**Smg6 (Telomerase-binding protein EST1A), Rattus norvegicus [D4A589]**

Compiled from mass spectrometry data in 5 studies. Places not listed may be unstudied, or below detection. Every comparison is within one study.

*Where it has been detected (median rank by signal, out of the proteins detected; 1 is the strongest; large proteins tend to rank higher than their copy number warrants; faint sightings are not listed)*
spermatocytes; rank 1400 of 4300 (1 study)
spermatids; rank 1900 of 4200 (1 study)
heart primordium; rank 2500 of 7200 (1 study)
primitive heart tube; rank 3000 of 7100 (1 study)
Sertoli cells; rank 2500 of 4400 (1 study)
testis; rank 3400 of 5600 (1 study)
frontal cortex; rank 4500 of 6700 (1 study)
INS-1E cells; rank 5700 of 10000 (1 study)

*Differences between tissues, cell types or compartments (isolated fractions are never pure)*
Rattus norvegicus INS-1E cells; cytoplasm vs total lysate: 2.2-fold lower (n=3)
Rattus norvegicus INS-1E cells; nucleus vs total lysate: 1.9-fold higher (n=3)